Mus musculus Pnisr – Arginine/serine-rich protein PNISR [A2AJT4]

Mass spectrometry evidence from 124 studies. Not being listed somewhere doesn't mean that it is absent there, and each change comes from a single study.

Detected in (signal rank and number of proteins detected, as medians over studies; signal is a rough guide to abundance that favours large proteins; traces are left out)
  MIN6 cells — #850 of 8300 (1 study)
  naive CD4+ T cells — #1600 of 3800 (1 study)
  activated CD4+ T cells — #1800 of 4400 (1 study)
  intestinal crypts — #1900 of 4100 (1 study)
  CGR8 cells — #2600 of 6000 (1 study)
  skeletal muscle — #2200 of 4200 (2 studies, 190 to 4200)
  Th17 cells — #2800 of 6000 (1 study)
  induced regulatory T cells — #2200 of 3800 (1 study)
  activated splenocytes — #2600 of 5000 (1 study)
  mIMCD3 cells — #2800 of 5400 (1 study)
  T-cell blasts — #2500 of 4100 (1 study)
  ovary — #3500 of 7900 (1 study)
  dentate gyrus granule cell layer — #2400 of 3700 (1 study)
  inhibitory forebrain neurons — #2500 of 3800 (1 study)
  bone marrow-derived macrophages — #3600 of 7800 (1 study)
  natural killer cells — #2800 of 4600 (1 study)
  pluripotent stem cells — #3400 of 7000 (1 study)
  retina — #3200 of 6100 (2 studies, 2600 to 3900)
  colon epithelial cells — #3500 of 6800 (1 study)
  microglia — #3600 of 7200 (2 studies, 3200 to 3900)
  MEF cells — #3000 of 5100 (1 study)
  embryonic stem cells — #3300 of 6200 (8 studies, middle half 3000 to 3600)
  N9 microglia — #3400 of 6300 (1 study)
  naive CD8+ T cells — #2800 of 4300 (1 study)
  B cells — #3600 of 7200 (2 studies, 2600 to 4600)
  somites — #3700 of 7500 (1 study)
  cortical GFP-negative cells — #2900 of 4700 (1 study)
  cortical astrocytes — #3500 of 6500 (1 study)
  embryonic fibroblasts — #3600 of 6700 (8 studies, middle half 2800 to 3900)
  lymph node T cells — #3700 of 7000 (1 study)
  CD8+ T cells — #3800 of 7100 (7 studies, 3200 to 4500)
  cortical neurons — #3300 of 5500 (3 studies, 1500 to 3900)
  spinal cord stem cell cultures — #4000 of 7700 (1 study)
  cerebral cortex — #3700 of 6800 (3 studies, 3600 to 5900)
  astrocytes — #3600 of 6100 (1 study)
  T cells — #3800 of 6800 (2 studies, 3400 to 4100)
  lung tumor — #3100 of 4400 (1 study)
  anterior presomitic mesoderm — #4100 of 7500 (1 study)
  NSC-34 cells — #3700 of 6300 (1 study)
  hematopoietic progenitor cells — #3800 of 6600 (1 study)
  round spermatids — #3700 of 6100 (2 studies, 3500 to 3900)
  NIH-3T3 cells — #4000 of 6800 (2 studies, 3600 to 4400)
  posterior presomitic mesoderm — #4200 of 7400 (1 study)
  spleen — #4400 of 7800 (4 studies, 3400 to 5600)
  CD4+ T cells — #4200 of 7200 (4 studies, 3900 to 4600)
  Th2 cells — #4200 of 7200 (2 studies, 4100 to 4300)
  spermatogonia — #4300 of 7300 (1 study)
  lung fibroblasts — #4300 of 7100 (1 study)
  cytotoxic T cells — #4000 of 6000 (1 study)
  spermatocytes — #4300 of 7000 (1 study)
  spinal cord macrophages — #4700 of 8400 (1 study)
  testis — #4800 of 8400 (3 studies, 2400 to 5300)
  ML-1 cells — #4400 of 7100 (1 study)
  colon epithelium (Mus musculus with Citrobacter rodentium) — #4200 of 6300 (1 study)
  mast cells — #4300 of 6600 (1 study)
  MH22a cells — #4200 of 6300 (1 study)
  bone marrow inflammatory monocytes — #4400 of 6700 (1 study)
  glomerulus — #4300 of 6300 (1 study)
  thymus — #4800 of 8000 (1 study)
  fibroblasts — #4900 of 7900 (1 study)
  embryo head — #4700 of 7400 (1 study)
  hippocampus — #5100 of 8400 (1 study)
  immortalized bone marrow-derived macrophages — #4400 of 6300 (1 study)
  blood progenitor cells — #5100 of 8300 (1 study)
  muscle stem cells — #4700 of 6900 (1 study)
  hepatoma cells — #5200 of 8600 (1 study)
  striatum — #5300 of 8800 (1 study)
  colon — #5500 of 9400 (2 studies)
  cerebellum — #4800 of 7000 (2 studies, 4700 to 4800)
  brain — #5100 of 7800 (3 studies, 4800 to 5200)
  lung — #5500 of 9100 (3 studies, 5100 to 6100)
  liver — #5100 of 7900 (5 studies, 4000 to 7000)
  pancreas — #5200 of 7900 (1 study)
  IMG microglial cells — #5000 of 7300 (1 study)
  primary neurons — #5800 of 9200 (1 study)
  kidney — #5900 of 9400 (2 studies, 5100 to 6700)

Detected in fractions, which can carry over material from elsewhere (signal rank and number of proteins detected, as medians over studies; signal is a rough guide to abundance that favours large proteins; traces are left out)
  brain, RNA-bound proteins (XRNAX) — #180 of 670 (1 study)
  forebrain excitatory neurons, nucleus — #490 of 2100 (1 study)
  embryonic stem cells, chromatin — #930 of 5400 (2 studies, 680 to 1200)
  embryonic stem cells, nucleus — #2000 of 6700 (1 study)

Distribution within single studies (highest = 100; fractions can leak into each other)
  microglia 100, BV-2 cells 9, cultured microglia 5

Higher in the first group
  primary B cells from mouse lymph nodes, activated in culture | LPS + IL-4 stimulation vs naive | 2.7-fold (n=3)
  B cells purified from lymph nodes of adult C57BL/6 mice | anti-CD40 (40 h) vs naive | 1.6-fold (n=3)
  B cells purified from lymph nodes of adult C57BL/6 mice | anti-CD40 + IL-4 (40 h) vs naive | 1.5-fold (n=3)
  B cells purified from lymph nodes of adult C57BL/6 mice | anti-IgM + IL-4 (40 h) vs naive | 1.6-fold (n=3)
  immortalized mouse embryonic fibroblasts | Lonp1 siRNA knockdown (48 h) vs non-targeting siRNA | quantified only in LONP1 KD (n=3)
  immortalized mouse embryonic fibroblasts | Clpp knockout plus Lonp1 knockdown vs control | quantified only in CLPP KO + LONP1 KD (n=3)
  hypothalamus of male diet-induced obese C57BL/6J mice | GLP-1RA/tesaglitazar conjugate vs vehicle | 1.8-fold (n=5)
  mouse embryonic fibroblast (MEF) cells | osmotic stress (sucrose 450 mosm/L, 24 h) vs control medium, both mock transfected | 1.8-fold (n=5)
  sorted male germ cells from mouse testis | early pachytene vs zygotene spermatocytes | 1.7-fold (n=3)
  testis of six-week-old male C57 mice | NHWD870 (4 mg/kg, 3 weeks) vs untreated | 1.4-fold (n=3)

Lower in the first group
  brain of C57BL/6J mice | 4 weeks vs 1 week of age | 2.3-fold (n=9)
  mouse embryonic fibroblasts and early iPSC colonies during reprogramming with Yamanaka factors | CYLD-deficient vs wild-type, day 4 of reprogramming | 1.7-fold (n=3)
  cranial motor neurons induced from mouse embryonic stem cells | cyclopiazonic acid (36 h) vs untreated | 1.5-fold (n=2)
  medium conditioned for 24 h by gonadal white adipose tissue adipocytes from high-fat-diet-fed mice | medium from Atg7 knockout adipocytes vs medium from wild type adipocytes, both on high-fat diet | 2.4-fold (n=4)
  kidney of C57BL/6J mice | 4 weeks vs 1 week of age | 3-fold (n=10)
  cultured primary mouse mast cells | IgE, IL-4 and IL-33 vs untreated | 1.9-fold (n=4)
  primary hepatocytes isolated from liver of adult male C57BL/6NTac mice and 2D-cultured vs liver of adult male C57BL/6NTac mice | 24 h 2D culture of primary hepatocytes vs whole liver | quantified only in Liver (n=8)
  spleen of C57BL/6J mice | 4 weeks vs 1 week of age | 1.6-fold (n=10)

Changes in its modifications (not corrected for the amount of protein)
  S211 phosphorylation (A2AJT4): mouse Ba/F3 pro-B cells expressing JAK2 V617F | Ybx1 shRNA knockdown vs non-targeting shRNA | 2.3-fold lower (n=4)
  S211 phosphorylation (A2AJT4): quiescent primary lung fibroblasts from mice, grown to confluence in culture | 32 °C vs 37 °C, both in 350 mOsm/l medium | 1.3-fold higher (n=2)
  S290 phosphorylation (A2AJT4): mouse 3T3-L1 adipocytes differentiated in culture | chronic insulin vs untreated, both insulin-stimulated | 1.6-fold lower (n=4)
  S290 phosphorylation (A2AJT4): mouse 3T3-L1 adipocytes differentiated in culture | dexamethasone vs untreated, both unstimulated | 1.7-fold higher (n=4)
  S290 phosphorylation (A2AJT4): ULK1/ULK2 double knockout mouse embryonic fibroblasts | HBSS starvation (1 h) vs fed DMEM, in ULK1-re-expressing cells | 3.8-fold lower (n=5)
  S290 phosphorylation (A2AJT4): hippocampus of adult male C57BL/6N mice | pilocarpine-induced status epilepticus vs mock treatment, both 4 h after, diazepam given to both | 2.3-fold higher (n=4)
  S304 phosphorylation (A2AJT4): mouse NIH3T3 cell clones stably expressing human Erk1 | day 3 vs day 1 after plating, wild-type Erk1 | 2.6-fold higher (n=3)
  S311 phosphorylation (A2AJT4): mouse Ba/F3 pro-B cells expressing JAK2 | EPO vs untreated, wild-type JAK2 | 1.6-fold higher (n=4)
  S311 phosphorylation (A2AJT4): mouse Ba/F3 pro-B cells expressing JAK2 | ruxolitinib and EPO vs EPO alone, wild-type JAK2 | quantified only in WT EPO (n=4)
  S313 phosphorylation (A2AJT4): mouse embryonic stem cells (E14TG2a) differentiated towards epiblast-like cells | 72 h of epiblast-like cell induction vs untreated | 3.6-fold higher (n=4)
  S600 phosphorylation (A2AJT4): mouse Ba/F3 pro-B cells expressing JAK2 | JAK2 V617F vs wild-type JAK2, both untreated | 3.3-fold higher (n=4)
  S600 phosphorylation (A2AJT4): mouse Ba/F3 pro-B cells expressing JAK2 | EPO vs untreated, wild-type JAK2 | 6.6-fold higher (n=4)
  S601 phosphorylation (A2AJT4): mouse Ba/F3 pro-B cells expressing JAK2 | JAK2 V617F vs wild-type JAK2, both untreated | quantified only in WT untreated (n=4)
  S601 phosphorylation (A2AJT4): mouse Ba/F3 pro-B cells expressing JAK2 | EPO vs untreated, wild-type JAK2 | quantified only in WT untreated (n=4)
  S601 phosphorylation (A2AJT4): hippocampus of adult male C57BL/6N mice | pilocarpine-induced status epilepticus vs mock treatment, both 4 h after, diazepam given to both | 1.3-fold lower (n=4)
  S726 phosphorylation (A2AJT4): mouse Ba/F3 pro-B cells expressing JAK2 | JAK2 V617F vs wild-type JAK2, both untreated | 2-fold lower (n=4)
  S726 phosphorylation (A2AJT4): mouse Ba/F3 pro-B cells expressing JAK2 | EPO vs untreated, wild-type JAK2 | 1.6-fold lower (n=4)
  S726 phosphorylation (UID6819): mouse IB10 embryonic stem cells | 1 Gy X-rays vs unirradiated, 5 min after irradiation | 1.6-fold lower (n=6)
  S726 phosphorylation (UID6819): mouse IB10 embryonic stem cells | 0.1 Gy X-rays vs unirradiated, 24 h after irradiation | 1.8-fold lower (n=6)
  S736 phosphorylation (A2AJT4): cultured hippocampal neurons from mouse embryos (DIV21) | high KCl (56 mM, 5 min) vs low KCl (5.6 mM, 5 min) | 2.3-fold higher (n=4)
  T410 phosphorylation (A2AJT4): quiescent primary lung fibroblasts from mice, grown to confluence in culture | 450 mOsm/l medium vs 350 mOsm/l control, both at 37 °C | 2.5-fold lower (n=2)